**Aedes aegypti 5576043 (Peptidase M16C associated domain-containing protein)**

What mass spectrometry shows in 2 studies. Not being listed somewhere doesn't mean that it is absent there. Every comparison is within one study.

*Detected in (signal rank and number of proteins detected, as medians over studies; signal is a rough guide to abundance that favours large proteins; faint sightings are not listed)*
- testis (Aedes aegypti with Wolbachia pipientis)	rank 210 of 2400 (1 study)
- larva	rank 570 of 860 (1 study)

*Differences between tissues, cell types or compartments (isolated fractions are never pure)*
- early embryo vs testis, in Aedes aegypti: 22-fold lower (n=3)